# F53E10.6 – RRP15-like protein in Caenorhabditis elegans [P91318]

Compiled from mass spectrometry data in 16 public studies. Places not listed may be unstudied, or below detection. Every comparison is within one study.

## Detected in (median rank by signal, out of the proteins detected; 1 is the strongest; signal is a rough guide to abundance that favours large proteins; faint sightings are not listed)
- gonad; #1100 of 2500 (1 study)
- L4 larva; #1700 of 6000 (1 study)
- whole organism; #1900 of 4800 (4 studies, 1100 to 3000)
- whole body; #2000 of 5200 (6 studies, 1500 to 2800)
- whole animal; #2600 of 5500 (2 studies, 2400 to 2800)
- young adult; #2700 of 4900 (1 study)
- larva; #2200 of 3300 (1 study)

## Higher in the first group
- adult day 10 vs adult day 5 — single whole adult Caenorhabditis elegans worms — 1.7-fold (n=10)
- L3 larvae (exiting dauer) vs dauer larvae — whole daf-2(e1370) mutant Caenorhabditis elegans larvae — quantified only in L3 larva (n=3)

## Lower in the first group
- day 5 vs day 1 of adulthood, wild type — whole adult C. elegans worms — 1.5-fold (n=4)
- day 15 vs day 1 of adulthood, wild type — whole adult C. elegans worms — 2.5-fold (n=4)

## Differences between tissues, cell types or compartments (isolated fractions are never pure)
- gonad vs intestine, single-worm tissue — Caenorhabditis elegans — 6.4-fold higher (n=6)
- gonad vs intestine, tissue pooled from five worms — Caenorhabditis elegans — 2.4-fold higher (n=4)
- gonad vs intestine — Caenorhabditis elegans — 5-fold higher (n=3)